== Saccharomyces cerevisiae GTF1, Glutamyl-tRNA(Gln) amidotransferase subunit F, mitochondrial [P53260] ==

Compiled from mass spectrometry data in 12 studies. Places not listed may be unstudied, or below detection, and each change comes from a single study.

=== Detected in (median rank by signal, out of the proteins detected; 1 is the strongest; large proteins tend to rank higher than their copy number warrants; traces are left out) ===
* cultured cells; rank 1800 of 3900 (9 studies, middle half 1500 to 2400)

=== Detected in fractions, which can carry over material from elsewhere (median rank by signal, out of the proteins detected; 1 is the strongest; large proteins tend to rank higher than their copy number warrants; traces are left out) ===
* cultured cells, mitochondria; rank 1000 of 3500 (2 studies, 840 to 1200)

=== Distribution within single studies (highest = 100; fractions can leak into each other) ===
* fractions of cultured cells: 30 kDa filter retentate 100

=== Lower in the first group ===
* nitrogen limitation (C/N 50) vs carbon limitation, in Saccharomyces cerevisiae chemostat cultures at dilution rate 0.2 per hour: 1.6× (n=2)
* nitrogen limitation (C/N 115) vs carbon limitation, in Saccharomyces cerevisiae chemostat cultures at dilution rate 0.2 per hour: 1.8× (n=2)
* 2 h recovery vs YPE growth, wild type, in Saccharomyces cerevisiae cells: 1.8× (n=3)

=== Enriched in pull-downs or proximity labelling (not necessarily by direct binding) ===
* DestniID-Odc1 proximity labeling vs empty-vector control, in streptavidin pull-downs of desthiobiotin-labeled proteins from Saccharomyces cerevisiae cells: quantified only in DestniID-Odc1 (n=3)